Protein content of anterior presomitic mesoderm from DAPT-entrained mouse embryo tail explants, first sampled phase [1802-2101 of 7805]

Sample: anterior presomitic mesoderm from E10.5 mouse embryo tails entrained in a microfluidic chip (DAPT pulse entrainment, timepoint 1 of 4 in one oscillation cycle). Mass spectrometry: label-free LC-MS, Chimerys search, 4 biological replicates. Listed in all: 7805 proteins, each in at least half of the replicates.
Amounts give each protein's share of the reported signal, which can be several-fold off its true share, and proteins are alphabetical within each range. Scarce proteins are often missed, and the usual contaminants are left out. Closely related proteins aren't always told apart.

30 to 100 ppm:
- Aamp
- Abi1
- Acadm
- Acsf2
- Acy1
- Add3
- Adgrl2
- Adpgk
- Afg3l2
- Akap12
- Akr1b8
- Aldh16a1
- Alg2
- Anapc5
- Anapc7
- Ap1b1
- Arf5
- Arfgap3
- Arfgef1
- Arfip1
- Arhgap1
- Arhgap5
- Arhgef7
- Arid2
- Armc10
- Asl
- Aspscr1
- ATP8
- Bag1
- Bcam
- Bccip
- Bckdha
- Bcl2l13
- Bod1l
- Bpnt1
- Bpnt2
- Bptf
- Camk2g
- Capg
- Cblb
- Ccdc25
- Cdc40
- Cdh11
- Cdk6
- Cebpz
- Cfl2
- Chchd3
- Chek1
- Chmp1a
- Ciapin1
- Cisd2
- Clip1
- Cnn2
- Cntrl
- Cog2
- Cops8
- Cox7a2
- Crmp1
- Csnk1a1
- Cstf2
- Ctps2
- Ctsz
- Cttnbp2nl
- Cwc22
- Cyb5b
- Dap3
- Dcaf8
- Dchs1
- Ddx20
- Ddx54
- Dhx37
- Dis3l2
- Dlg5
- Dvl2
- Edc3
- Efl1
- Eif2b4
- Ep400
- Ercc6l
- Eri3
- Exosc7
- Exosc8
- Ezh2
- Fam50a
- Fkbp8
- Frem2
- Frg1
- Frrs1
- Fstl1
- Gabpa
- gag-pol
- Gar1
- Gcat
- Gle1
- Gnai3
- Gnaq
- Gnl1
- Gnl2
- Gpc4
- Gpd2
- Gsr
- Gtf2b
- Gtf2e2
- Gtf3c4
- Gtpbp1
- Hdac6
- Hgs
- Hspa1b
- Hspbp1
- Icam2
- Igbp1
- Imp4
- Ints4
- Ints7
- Ints9
- Itsn1
- Kif20a
- Kif23
- Klc4
- Klhdc4
- Knop1
- Kpna1
- Lamp1
- Lamp2
- Larp4
- Letm1
- Limch1
- Lin7c
- Lnpep
- Lsg1
- Lsm2
- Lzic
- Lztfl1
- M6pr
- Map7d1
- Mapda
- Mapk14
- Mbd3
- mCG_120563
- Mcmbp
- Memo1
- Mfap1b
- Mix23
- Mob1b
- Morc2a
- Mphosph10
- Mrpl12
- Mtcl2
- Mtpn
- Mydgf
- Myo5a
- Nae1
- Ncln
- Ncor2
- Nde1
- Ndufa6
- Ndufab1
- Ndufs5
- Nfkb1
- Nhp2
- Nid1
- Nit2
- Nln
- Nme7
- Noc2l
- Noc3l
- Nploc4
- Npm3
- Nras
- Nsd1
- Nsdhl
- Nt5c3b
- Nufip2
- Nup188
- Nup62
- Nup88
- Nxt1
- Ociad1
- Ogdhl
- Pald1
- Pbk
- Pcbp4
- Pcca
- Pcyox1
- Pdcd6
- Pdlim1
- Pdlim7
- Pdxdc1
- Peg3
- Pex19
- Pfdn6
- Pfkm
- Phpt1
- Poglut2
- Polr1a
- Polr2h
- Ppfia1
- Ppfibp1
- Ppp1r10
- Ppp4r1
- Prex1
- Prkaca
- Prkar2b
- Prpf38a
- Prpf38b
- Prrc2b
- Ptbp3
- Ptk2
- Ptpn2
- Pwp2
- Qki
- Qrich1
- Rab8b
- Rabgap1
- Rala
- Rap1a
- Rbbp5
- Rbm12b2
- Rbpj
- Rcor2
- Rnaseh2b
- RO60
- Rpap3
- Rpf2
- Rras2
- Rrp9
- Rsu1
- Sacm1l
- Safb2
- Samm50
- Sap130
- Scfd1
- Scpep1
- Scrib
- Sec16a
- Senp3
- Sh3bgrl3
- Sh3bp1
- Slc12a7
- Slc16a1
- Slc4a1
- Slc4a1ap
- Slirp
- Sltm
- Smad3
- Snap23
- Snrpc
- Snrpg
- Sod2
- Spag7
- Srp14
- Srp9
- Srpk1
- Ssbp1
- Ssu72
- Stk3
- Strn
- Stt3b
- Stub1
- Sumo1
- Surf6
- Suz12
- Tbcd
- Tes
- Tex10
- Thoc6
- Timm8a1
- Tiprl
- Tlk2
- Tnks1bp1
- Top3b
- Trappc8
- Trim33
- Trip13
- Trir
- Trmt1l
- Trmt2a
- Tsfm
- Tubgcp2
- Twf2
- Txndc9
- Ubap2
- Ubl5
- Ubxn1
- Ubxn7
- Ugdh
- Usp39
- Utp15
- Vapb
- Vwa5a
- Wdr75
- Wnk1
- Wrnip1
- Yars2
- Ykt6
- Yy1
- Zbtb11
- Zc3h7b
- Zc3hav1l
- Znf462